PP_4032 (Outer membrane lipoprotein Blc, putative), Pseudomonas putida

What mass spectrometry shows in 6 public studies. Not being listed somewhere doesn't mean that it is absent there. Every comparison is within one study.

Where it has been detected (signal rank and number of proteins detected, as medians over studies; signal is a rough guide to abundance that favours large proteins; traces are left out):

cultured cells [#1200 of 2600 (4 studies, 680 to 1700)]

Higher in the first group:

engineered Pseudomonas putida KT2440 strain grown in M9 minimal medium | L-malate added to D-alanine vs D-alanine alone | 2x (n=3)
Pseudomonas putida KT2440 wild-type cells carrying plasmid pTE518 | 2 g/L isoprenol vs glucose | 3.5x (n=2)
Pseudomonas putida KT2440 engineered strain 2595 | 24 h vs 8 h in deepwell plates | 6.7x (n=3)
Pseudomonas putida KT2440 engineered strain 2595 | 48 h vs 8 h in deepwell plates | 15x (n=3)
Pseudomonas putida KT2440 engineered strain 2595 | 24 h vs 8 h in tubes | 3.6x (n=3)
Pseudomonas putida KT2440 engineered strain 2595 | 48 h vs 8 h in tubes | 14x (n=3)

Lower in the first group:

engineered Pseudomonas putida KT2440 strain grown in M9 minimal medium | p-coumarate added to D-alanine and L-malate vs D-alanine and L-malate alone | 2.2x (n=3)